## Arabidopsis thaliana PA200 – Proteasome activator subunit 4

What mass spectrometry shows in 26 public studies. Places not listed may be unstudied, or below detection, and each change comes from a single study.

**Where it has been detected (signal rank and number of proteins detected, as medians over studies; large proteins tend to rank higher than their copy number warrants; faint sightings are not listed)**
seed [rank 2000 of 7800 (1 study)]
leaf epidermis [rank 1600 of 3700 (1 study)]
root [rank 2200 of 6600 (5 studies, 1900 to 5100)]
mature pollen [rank 1900 of 3700 (1 study)]
leaf [rank 1600 of 2800 (1 study)]
leaf epidermis (Arabidopsis thaliana with Fusarium graminearum) [rank 1900 of 3600 (1 study)]
seedling [rank 2200 of 4900 (5 studies, 1800 to 3400)]
dry seed [rank 1800 of 2800 (1 study)]
whole plant [rank 2500 of 4900 (3 studies, 2200 to 6700)]
shoot [rank 3100 of 6100 (2 studies, 3100 to 3200)]

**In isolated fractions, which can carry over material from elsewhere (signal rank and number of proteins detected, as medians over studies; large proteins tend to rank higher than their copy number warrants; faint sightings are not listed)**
seed, monosomes [rank 1500 of 6300 (1 study)]
seed, polysomes [rank 1500 of 5300 (1 study)]

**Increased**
Arabidopsis thaliana suspension cell cultures; phosphate vs phosphate-starved: 2.4-fold (n=4)
leaves of 28-day-old Arabidopsis thaliana plants; pNHP1 line vs wild type: 2.3-fold (n=3)
leaves of 28-day-old Arabidopsis thaliana plants; pNHP2 line vs wild type: 2.7-fold (n=3)
12-day-old Arabidopsis thaliana seedlings; snap33-1 mutant vs wild type: 1.6-fold (n=3)
whole Arabidopsis thaliana plants; var1-1 mutant vs wild type, under cold stress at 12 °C: 3.4-fold (n=3)
Arabidopsis thaliana Col-0 plants; nitrogen starvation vs control with nitrogen: 1.9-fold (n=4)
Arabidopsis thaliana plants; nitrogen starvation vs control with nitrogen, in atg5 knockout: 2-fold (n=4)
Arabidopsis thaliana plants; nitrogen starvation vs control with nitrogen, in atg7 knockout: 2-fold (n=4)
Arabidopsis thaliana plants; nitrogen starvation vs control with nitrogen, in atg8 nine-gene mutant: 2.6-fold (n=4)

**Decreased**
whole seedlings of Arabidopsis thaliana Col-0 grown 3 days in the dark; 24 h white light vs 0 h (etiolated): 1.8-fold (n=3)
whole seedlings of Arabidopsis thaliana Col-0 grown 3 days in the dark; 72 h white light vs 0 h (etiolated): 3.6-fold (n=3)
whole seedlings of Arabidopsis thaliana Col-0 grown 3 days in the dark; 96 h white light vs 0 h (etiolated): 3.4-fold (n=3)
Arabidopsis thaliana cell suspension cultures; light-grown vs dark-grown: 1.6-fold (n=4)

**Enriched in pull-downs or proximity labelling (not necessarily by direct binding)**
affinity purifications from Arabidopsis thaliana seedlings; PAG1 pull-down vs untagged Col-0 control, both without ATP: quantified only in PAG1 no ATP (n=3)
affinity purifications from Arabidopsis thaliana seedlings; RPT4a pull-down vs untagged Col-0 control, both without ATP: quantified only in RPT4a no ATP (n=3)
affinity purifications from Arabidopsis thaliana seedlings; PAG1 pull-down vs untagged Col-0 control, both with ATP: quantified only in PAG1 +ATP (n=3)
affinity purifications from Arabidopsis thaliana seedlings; RPT4a pull-down vs untagged Col-0 control, both with ATP: quantified only in RPT4a +ATP (n=3)
anti-HA immunoprecipitates from Arabidopsis thaliana seedlings; 3HA-FBW2 pull-down vs Col-0 control: quantified only in FBW2 bait (n=4)
anti-HA immunoprecipitates from Arabidopsis thaliana seedlings; 3HA-FBW2 pull-down in ago1-27 mutant vs Col-0 control: quantified only in FBW2 in ago1-27 (n=4)